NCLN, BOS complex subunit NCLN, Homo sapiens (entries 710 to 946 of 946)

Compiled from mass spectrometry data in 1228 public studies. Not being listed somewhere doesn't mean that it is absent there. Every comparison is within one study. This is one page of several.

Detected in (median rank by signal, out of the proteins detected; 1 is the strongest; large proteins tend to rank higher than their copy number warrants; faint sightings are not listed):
skin mast cells | no. 2000 of 2900 (1 study)
paraganglioma | no. 2200 of 3500 (1 study)
pluripotent stem cell-derived neurons | no. 2400 of 4100 (1 study)
right atrium | no. 2700 of 5200 (2 studies, 2600 to 2800)
adipose-derived stem cells | no. 2100 of 3100 (1 study)
SeAx cells | no. 2200 of 3500 (1 study)
soleus muscle | no. 2600 of 4700 (2 studies, 2300 to 3000)
memory T cells | no. 2900 of 5500 (1 study)
right atrial appendage | no. 2400 of 3900 (1 study)
SW48 cells | no. 2200 of 3400 (1 study)
BeWo b30 cells | no. 2400 of 4000 (1 study)
aortic valve | no. 2400 of 3800 (1 study)
mature monocyte-derived dendritic cells (Homo sapiens with human herpesvirus 2) | no. 2400 of 3800 (1 study)
stem cell-derived islets | no. 2700 of 4700 (1 study)
endometrium | no. 2500 of 4000 (1 study)
H9 embryonic stem cells | no. 2700 of 4600 (1 study)
HCT-15 cells | no. 3100 of 5900 (2 studies, 1700 to 4400)
olfactory mucosa | no. 2300 of 3300 (1 study)
frontal cortex | no. 2600 of 4100 (1 study)
femoral artery | no. 2500 of 3600 (1 study)
lymphoma cell lines | no. 3900 of 9100 (1 study)
heart | no. 2700 of 4300 (2 studies, 2500 to 2900)
choroid plexus organoids | no. 3200 of 6300 (1 study)
pleura | no. 3100 of 5500 (1 study)
Mast97 cells | no. 3900 of 8700 (1 study)
imBMEP-A cells | no. 2500 of 3500 (1 study)
Flp-In 293 cells | no. 3600 of 7700 (1 study)
KCNR cells | no. 4000 of 8700 (1 study)
CD4+CCR6+ T cells | no. 3000 of 5000 (1 study)
colon cancer cells | no. 3400 of 6100 (1 study)
high-grade glioma | no. 2900 of 4600 (1 study)
T2 cells | no. 3100 of 4700 (1 study)
MAST109 cells | no. 4300 of 8700 (1 study)
mammary xenograft tumor (Homo sapiens with Mus musculus) | no. 4100 of 8100 (1 study)
low-grade serous ovarian carcinoma cell lines | no. 3500 of 5500 (1 study)
white matter | no. 3900 of 6900 (1 study)
naive T cells | no. 3600 of 5400 (1 study)
RC-K8 cells | no. 4600 of 7800 (1 study)

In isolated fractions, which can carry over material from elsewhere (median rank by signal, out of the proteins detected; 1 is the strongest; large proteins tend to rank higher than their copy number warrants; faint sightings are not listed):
lung adenocarcinoma cell lines, membranes | no. 49 of 2200 (1 study)
HEK293T cells, REEP5-positive ER membrane vesicles | no. 120 of 3700 (1 study)
myeloma plasma cells, cell surface | no. 110 of 2000 (1 study)
myeloma cell lines, cell surface | no. 74 of 850 (1 study)
HEK293T cells, SEC61b-positive ER membrane vesicles | no. 100 of 1700 (1 study)
metastatic melanoma tissue, extracellular vesicles | no. 220 of 6000 (1 study)
retinal pigment epithelium, mitochondria-enriched fraction | no. 220 of 4100 (1 study)
RPMI 8226 cells, cell surface | no. 200 of 2900 (2 studies)
SHEP21N cells, membranes | no. 230 of 3200 (1 study)
K562 cells, mitochondria insoluble fraction | no. 240 of 2700 (1 study)
K562 cells, mitochondria | no. 260 of 3100 (1 study)
L363 cells, cell surface | no. 270 of 3000 (1 study)
PNT2 cells, membranes | no. 280 of 3000 (1 study)
glioblastoma cells, mitochondria-associated membranes | no. 450 of 7500 (1 study)
pancreatic stellate cells, cell surface | no. 220 of 1800 (1 study)
trophectoderm stem cells, nanovesicles | no. 270 of 2100 (1 study)
HEK293T cells, microsomes | no. 480 of 6400 (1 study)
NGP cells, plasma membrane | no. 450 of 5500 (1 study)
SK-N-BE(2)-C cells, plasma membrane | no. 440 of 4900 (1 study)
NCI-H358 cells in decellularized lung scaffold, extracellular matrix extract (Homo sapiens with Rattus norvegicus) | no. 350 of 3000 (1 study)
Caco-2 cells, membranes | no. 330 of 2600 (1 study)
fibroblasts, mitochondria-enriched membranes | no. 360 of 3100 (1 study)
rhabdomyosarcoma cells, membranes | no. 440 of 4500 (1 study)
ARH-77 cells, cell surface | no. 340 of 2500 (1 study)
LAPC-4 cells, extracellular vesicles | no. 520 of 5600 (1 study)
myoblasts, membranes | no. 380 of 3000 (1 study)
lung, extracellular vesicles | no. 310 of 1800 (1 study)
HEK293F cells, microsomes | no. 440 of 3500 (1 study)
HEK293 cells, polysome fractions 9-10 | no. 410 of 2900 (1 study)
AMO-1 cells, cell surface | no. 400 of 2600 (3 studies, 190 to 430)
MOLM-13 cells, mitochondria | no. 360 of 2100 (1 study)
B-ALL cell lines, cell surface | no. 220 of 750 (1 study)
U2OS cells, mitochondria | no. 370 of 2100 (1 study)
BV-173 cells, cell surface | no. 400 of 2500 (1 study)
MRC-5 cells, membranes | no. 430 of 2800 (1 study)
glomerulus, cellular fraction | no. 410 of 2300 (1 study)
fibroblasts, mitochondria | no. 410 of 2300 (1 study)
NB-EBC1 cells, plasma membrane | no. 610 of 5000 (1 study)
SK-N-AS cells, plasma membrane | no. 580 of 4400 (1 study)
NCI-H358 tumoroids, extracellular matrix extract | no. 440 of 2500 (1 study)
HCT116 cells, mitochondria | no. 480 of 2700 (1 study)
K562 cells, lysosomes | no. 560 of 3700 (1 study)
NLF cells, plasma membrane | no. 620 of 4300 (1 study)
induced pluripotent stem cells, mitochondria-enriched membranes | no. 540 of 3300 (1 study)
iPSC-derived cortical neurons, insoluble fraction | no. 550 of 3200 (1 study)
THP-1 macrophages, lipid droplets | no. 380 of 1600 (1 study)
iPSC-derived cardiac fibroblast matrix, decellularized extracellular matrix | no. 760 of 5700 (1 study)
HEK293T cells, mitochondria | no. 530 of 2800 (2 studies, 390 to 670)
virions (Human betaherpesvirus 5 with Homo sapiens) | no. 530 of 2800 (1 study)
MM.1S cells, cell surface | no. 550 of 2900 (1 study)
umbilical vein endothelial cells, mitochondria | no. 550 of 2900 (1 study)
pancreatic cancer cell lines, nucleus | no. 550 of 2800 (1 study)
RS4;11 cells, cell surface | no. 540 of 2600 (1 study)
liver, microsomes | no. 660 of 3800 (1 study)
A549 cells, early endosomes (Homo sapiens with Influenza A virus) | no. 920 of 7400 (1 study)
Kelly cells, plasma membrane | no. 620 of 3400 (1 study)
adipocytes, mitochondria | no. 480 of 2000 (1 study)
engineered vascular tissue, ECM-enriched extract (guanidine) | no. 970 of 7800 (1 study)
SUP-B15 cells, cell surface | no. 530 of 2300 (1 study)
SK-BR-3 cells, membranes | no. 540 of 2500 (1 study)
SH-SY5Y cells, plasma membrane | no. 750 of 4600 (1 study)
EBV B lymphoblastoid cells, cell surface | no. 580 of 2700 (1 study)
IMR-90 cells, soluble fraction | no. 950 of 7100 (1 study)
kidney organoids, cellular fraction | no. 730 of 4100 (1 study)
NCCIT cells, membranes | no. 680 of 3400 (1 study)
IMR-90 cells, insoluble fraction | no. 1000 of 7300 (1 study)
skin, amyloid fibril extract | no. 500 of 1900 (1 study)
TOM-1 cells, cell surface | no. 570 of 2300 (1 study)
U2OS cells, nucleus | no. 660 of 3100 (1 study)
HEK293 cells, mitochondria | no. 690 of 3400 (5 studies, 400 to 900)
HCT116 cells, membranes | no. 660 of 3100 (2 studies, 580 to 740)
engineered vascular tissue, soluble extract | no. 1100 of 8100 (1 study)
K562 cells, mitochondria soluble fraction | no. 570 of 2200 (1 study)
U2OS cells, mitochondria-enriched membranes | no. 790 of 3900 (1 study)
retina, RIPA buffer extract | no. 870 of 4600 (1 study)
cerebral cortex, microvessels | no. 1000 of 6100 (1 study)
neuroblastoma xenograft, plasma membrane | no. 850 of 4300 (1 study)
kidney tubulointerstitium, cellular fraction | no. 590 of 2000 (1 study)
NBL-S cells, plasma membrane | no. 930 of 4800 (1 study)
BEL-1 cells, cell surface | no. 640 of 2300 (1 study)
MDA-MB-231 cells, membranes | no. 880 of 4300 (1 study)
plasma cells, cell surface | no. 820 of 3500 (1 study)
HEK293F cells, cytoplasm | no. 1100 of 5700 (1 study)
RPE1 cells, chromatin | no. 980 of 4600 (1 study)
K562 cells, NP-40-soluble fraction | no. 1100 of 5400 (1 study)
BLaER1 cells, chromatin | no. 1000 of 4800 (1 study)
ARPE-19 cells, late endosomes | no. 720 of 2400 (1 study)
IMR-5 cells, plasma membrane | no. 990 of 4500 (1 study)
A549 cells, late endosomes (Homo sapiens with Influenza A virus) | no. 1300 of 7200 (1 study)
hippocampus, lysis buffer extract | no. 990 of 4300 (1 study)
fibroblasts, organelles | no. 1300 of 6700 (1 study)
fibroblasts, organelles (Homo sapiens with Murine respirovirus) | no. 1300 of 6700 (1 study)
HEK293 cells, soluble fraction | no. 1000 of 4300 (1 study)
fibroblasts, nucleus (Homo sapiens with Murine respirovirus) | no. 1300 of 6600 (1 study)
foreskin fibroblasts, cytoplasm | no. 1300 of 5900 (1 study)
liver, low-speed pellet | no. 1000 of 3600 (1 study)
fibroblasts, nucleus | no. 1400 of 6600 (1 study)
K562 cells, lysosomal insoluble fraction | no. 1000 of 3600 (1 study)
MDA-MB-231 cells, nucleus | no. 1200 of 4600 (1 study)
Huh7 cells, cytoplasm | no. 1600 of 5700 (1 study)
HEK293F cells, nucleus | no. 1500 of 5100 (1 study)

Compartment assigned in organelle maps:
endoplasmic reticulum | MRC-5 cells, fibroblasts, HFFF2 cells, U2OS cells, liver, HEK293 cells, SGBS adipocytes, THP-1 cells, iNeurons, CFBE41o- cells, A549 cells

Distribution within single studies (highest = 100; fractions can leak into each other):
HBMEC/ciB cells crude membranes 100, hCMEC/D3 cells crude membranes 80, hCMEC/D3 cells plasma membrane 48, HBMEC/ciB cells plasma membrane 47
HCC1569 cells 100, BT-549 cells 96, HCC1954 cells 71, HCC1937 cells 71, down to LCC2 cells 50
hepatocytes 100, hepatic stellate cells 92, liver sinusoidal endothelial cells 56, Kupffer cells 43
BV-173 cells cell surface 100, TOM-1 cells cell surface 70, SUP-B15 cells cell surface 69, RS4;11 cells cell surface 67, down to KOPN-8 cells cell surface 32
HL-60 cells 100, ME-1 cells 45, PLB-985 cells 43, Kasumi-1 cells 43, down to RS4;11 cells 18
ALL-PO cells 100, Kasumi-10 cells 79, 697 cells 72, TANOUE cells 71, down to DND-41 cells 43
SU.86.86 cells 100, KYSE-270 cells 93, TT cells 89, COR-L24 cells 45
fractions of trophectoderm stem cells: nanovesicles 100, whole 28, extracellular vesicles 5
PLC/PRF/5 cells 100, Huh7 cells 77, HepG2 cells 72, HuH-6 cells 70, down to HLE cells 41
Panc 10.05 cells 100, AsPC-1 cells 55, SW1990 cells 50, PANC-1 cells 41, down to MIA PaCa-2 cells 23
PLC/PRF/5 cells 100, Huh7 cells 77, HepG2 cells 72, Huh-6 cells 70, down to HLE cells 41
astrocytes 100, GIN31 cells 58, GIN28 cells 57, GIN8 cells 35
MCF10A cells 100, BT-549 cells 62, MDA-MB-231 cells 35
fractions of HEK293T cells: REEP5-positive ER membrane vesicles 100, microsomes 19, whole 12
fractions of HEK293T cells: SEC61b-positive ER membrane vesicles 100, microsomes 16, whole 10
fractions of MDA-MB-231 cells: motile vesicles 100, large extracellular vesicles 77, blebbisomes 55, small extracellular vesicles 2

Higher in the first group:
adrenal gland tissue from children; adrenocortical tumour vs normal adrenal tissue: 1.5x (n=32)
human ASC/TERT1 adipose-derived mesenchymal stem cells carrying an empty vector; osteogenic induction for 14 days vs growth medium (day 0), mock control cells: 1.8x (n=3)
sorted CD14++CD16- classical blood monocytes of adults; ARDS vs healthy control: 3.4x (n=4)
human bone marrow-derived mesenchymal stromal cells expanded in culture; adipogenic differentiation (14 days) vs undifferentiated: 2.1x (n=5)
extracellular vesicles isolated from the interstitium of human colon tissue; colon tumour vs non-tumour mucosa: 1.6x (n=10)
pan-cytokeratin-positive keratinocytes laser-microdissected from FFPE skin biopsies of people; toxic epidermal necrolysis vs healthy skin: 1.5x (n=5)
human HEK293T cells; MG132 vs DMSO in cysteine-free medium: 2x (n=4)
differentiated human HepaRG hepatocyte-like cells; high-dose deoxynivalenol vs DMSO vehicle: 1.5x (n=4)
human Huh7 hepatoma cells; MERS-CoV infection (24 h) vs mock: 1.3x (n=3)
human Ff-I01 iPSCs differentiated into hepatocyte-like cells in 2D culture; day 4 of differentiation vs day 0 iPSCs: 3.2x (n=2)
human Ff-I01 iPSCs differentiated into hepatocyte-like cells in 2D culture; day 7 of differentiation vs day 0 iPSCs: 3.7x (n=3)
human Ff-I01 iPSCs differentiated into hepatocyte-like cells in 2D culture; day 9 of differentiation vs day 0 iPSCs: 2.7x (n=3)
human Ff-I01 iPSCs differentiated into hepatocyte-like cells in 2D culture; day 11 of differentiation vs day 0 iPSCs: 3.3x (n=3); this study has 3 more such comparisons
human LNCaP cells; compound T (48 h) vs DMSO: 1.6x (n=3)
human ReNcell neural stem cells differentiated into neurons; day 18 vs day 0 of neuronal induction, 3D culture: 1.3x (n=2)
proteinase K-resistant amyloid-enriched pellet from human RT4 bladder cancer cells; formic acid vs water resuspension of the pellet: quantified only in Formic acid (n=3)
human SH-SY5Y neuroblastoma cells; retinoic acid in 10% FBS for 6 days vs undifferentiated: 2.2x (n=3)
human SH-SY5Y neuroblastoma cells; retinoic acid then retinoic acid plus TPA in 10% FBS for 6 days vs undifferentiated: 2.2x (n=3)
human SH-SY5Y neuroblastoma cells; retinoic acid in 3% FBS for 6 days vs undifferentiated: 1.6x (n=3)
human SH-SY5Y neuroblastoma cells; retinoic acid then retinoic acid plus TPA in 3% FBS for 6 days vs undifferentiated: 2.1x (n=3)
patient-derived SU-DIPGXIII diffuse midline glioma cells; FB23-2 (8 µM, 24 h) vs DMSO: 2.6x (n=3)
in vitro stimulated primary human T cells; chronic vs acute stimulation at day 8: 1.8x (n=3)
PMA-differentiated human THP-1 macrophages vs human THP-1 cells; PMA-differentiated M0 macrophages vs undifferentiated THP-1 monocytes: 1.9x (n=3)
human U937 promonocytic cells; DON vs untreated: 1.4x (n=3)
human U937 promonocytic cells; DON plus prostratin vs untreated: 1.4x (n=3)

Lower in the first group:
human 22Rv1 prostate cancer cells expressing CRISPRi; PTGES3 CRISPRi knockdown vs control sgRNA: 1.8x (n=3)
primary human brain astrocytes cultured from healthy cortical tissue; SARS-CoV-2 infection vs mock: 1.3x (n=3)
primary human brain astrocytes cultured from healthy cortical tissue; HIV-1 and SARS-CoV-2 co-infection vs mock: 1.3x (n=3)
human BT-549 breast cancer cells vs human MCF-10A breast epithelial cells; BT-549 triple-negative breast cancer cells vs non-tumorigenic MCF-10A cells: 1.6x (n=9)
human cerebral organoids derived from stem cells; day 25 vs day 0 of differentiation: 1.3x (n=4)
human cerebral organoids derived from stem cells; day 43 vs day 0 of differentiation: 1.6x (n=4)
human cerebral organoids derived from stem cells; day 70 vs day 0 of differentiation: 1.4x (n=4)
human cerebral organoids derived from stem cells; day 120 vs day 0 of differentiation: 1.4x (n=4)
10-week cortical organoids differentiated from human induced pluripotent stem cells vs human induced pluripotent stem cells (UCLiOO017-A-1 line); cortical organoids (IDMA medium) vs undifferentiated iPSCs: 1.7x (n=3)
embryoid bodies differentiated from human H9 embryonic stem cells vs human H9 embryonic stem cells; embryoid body differentiation vs undifferentiated stem cells: 1.3x (n=3)
microdissected parenchymal regions of pancreas from pancreatic ductal adenocarcinoma patients; neoplastic parenchyma vs histologically healthy acinar parenchyma: 4.2x (n=9)
frontal cortex tissue homogenates from human donors; cerebral amyloid angiopathy vs non-demented controls (Braak 0-3): 1.6x (n=5)
lysosomes purified from human HEK293T cells; LYSET knockout vs wild type: 1.5x (n=3)
human induced pluripotent stem cells undergoing hepatogenic differentiation; day 12 of hepatogenic differentiation vs day 0 undifferentiated: 1.6x (n=4)
human HT-29 colorectal adenocarcinoma cells; 25 µM mitragynine (24 h) vs DMSO vehicle: 2.5x (n=5)
human HT-29 colorectal adenocarcinoma cells; 50 µM mitragynine (24 h) vs DMSO vehicle: 2.1x (n=5)
H9 human embryonic stem cells differentiating into induced neurons by NGN2 induction; day 4 vs day 0 of neuronal differentiation: 1.5x (n=2)
H9 human embryonic stem cells differentiating into induced neurons by NGN2 induction; day 6 vs day 0 of neuronal differentiation: 1.7x (n=2)
H9 human embryonic stem cells differentiating into induced neurons by NGN2 induction; day 12 vs day 0 of neuronal differentiation: 1.4x (n=2)
human iPSC-derived cardiomyocytes; day 60 vs day 5 of maturation, cTnC D65A mutant: 2.4x (n=3)
RIPA-soluble protein fraction of human liver tissue; severe alcohol-related hepatitis vs healthy liver: 1.6x (n=11)
RIPA-soluble protein fraction of human liver tissue; severe alcohol-related hepatitis vs alcohol-related cirrhosis: 1.9x (n=12)
human MDA-MB-231 breast cancer cells vs human MCF-10A breast epithelial cells; MDA-MB-231 triple-negative breast cancer cells vs non-tumorigenic MCF-10A cells: 2.7x (n=9)
3D neural stem cell spheroids derived from human SBAD2 iPSCs by neural induction vs human SBAD2 induced pluripotent stem cells; day 21 neural stem cells vs day 0 iPSCs: 1.9x (n=5)
formalin-fixed paraffin-embedded pancreas tissue from people; acinar cell carcinoma vs normal: 2.6x (n=9)
formalin-fixed paraffin-embedded pancreas tissue from people; pancreatoblastoma vs normal: 4.4x (n=9)
formalin-fixed paraffin-embedded pancreas tissue from people; pancreatic ductal adenocarcinoma vs normal: 3.8x (n=9)
formalin-fixed paraffin-embedded pancreas tissue from people; pancreatoblastoma vs acinar cell carcinoma: 1.6x (n=10)
sonicate fluid from arthroplasty components removed at revision surgery from people; periprosthetic joint infection vs non-infectious arthroplasty failure: 2.6x (n=24)

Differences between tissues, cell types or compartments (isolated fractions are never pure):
extracellular vesicles isolated by density gradient from postmortem brain tissue of individuals with Alzheimer's disease; density fraction 4 (endo-lysosomal-enriched EVs) vs fraction 1 (plasma membrane-enriched EVs): 2.5x higher (n=8)
extracellular vesicles isolated by density gradient from postmortem brain tissue of individuals with Alzheimer's disease; density fraction 7 (mitochondria-enriched EVs) vs fraction 4 (endo-lysosomal-enriched EVs): 1.8x higher (n=8)
archival FFPE triple-negative breast cancer tissue, laser-microdissected cellular neighborhoods; immune-enriched vs tumor-enriched cellular neighborhood: 1.7x lower (n=4)
Homo sapiens CD4+ T cells; membrane/organelle fraction vs cytosol, resting cells: 5.7x higher (n=3)
cortical brain tissue of healthy adult humans; isolated cerebral vessels vs bulk cortical tissue: 3.3x higher (n=4)
Homo sapiens; embryonic stem cells vs foreskin fibroblasts: 1.8x lower (n=3)
laser-capture microdissected formalin-fixed lung tissue from humans; epithelium overlying fibroblastic foci vs IPF alveoli: 2.1x higher (n=11)
Homo sapiens foreskin fibroblasts; nuclear vs cytoplasmic fraction, mock-infected: 2.8x lower (n=3)
Homo sapiens HBMEC/ciB cells; plasma membrane vs crude membrane in HBMEC/ciB cells: 1.9x lower (n=3)
Homo sapiens hCMEC/D3 cells; plasma membrane vs crude membrane in hCMEC/D3 cells: 1.8x lower (n=3)
Homo sapiens; immortalized HCMEC/D3 cells vs primary HBMVEC: 1.7x lower (n=3)
human HEK293T cells expressing cleavable epitope-tagged REEP5; microsomes vs cell lysate: 1.5x higher (n=3)
human HEK293T cells expressing cleavable epitope-tagged SEC61b; microsomes vs cell lysate: 1.6x higher (n=3)
Homo sapiens; HT-29 cells vs iPSCs: 1.3x lower (n=3)
Homo sapiens; Huh-7 Lunet hepatoma cells vs HEK293 cells: 1.8x higher (n=4)
Homo sapiens; hiPS cells vs HEK293 cells, both carrying inducible KRAB-dCas9: 1.7x higher (n=3)
Homo sapiens iPSC-derived cortical neurons; neurites vs somata, wild-type ZNF804A: 2x lower (n=5)
extracellular vesicles from conditioned medium of human Jurkat cells; 100,000 g pellet vs 10,000 g pellet: 2.6x lower (n=3)
Homo sapiens; KURAMOCHI vs OVSAHO cells: 1.6x higher (n=6)
Homo sapiens; liver sinusoidal endothelial cells vs hepatocytes: 1.8x lower (n=3)
extracellular vesicles from human MDA-MB-231 breast cancer cells; MoVes vs small EVs: 42x higher (n=3)
human neural stem cells; nucleus vs cytosol: 1.6x higher (n=4)
Homo sapiens; islets vs exocrine tissue, non-pregnant: 2.4x lower (n=6)
Homo sapiens; stroma vs tumor epithelium: 1.6x lower (n=15)
Homo sapiens; SCC-25 cells vs HSC-6 cells: 1.7x higher (n=3)
Homo sapiens trophectoderm stem cells; extruded nanovesicles vs whole cell lysate: 3.1x higher (n=5)
Homo sapiens trophectoderm stem cells; extracellular vesicles vs whole cell lysate: 4.4x lower (n=6)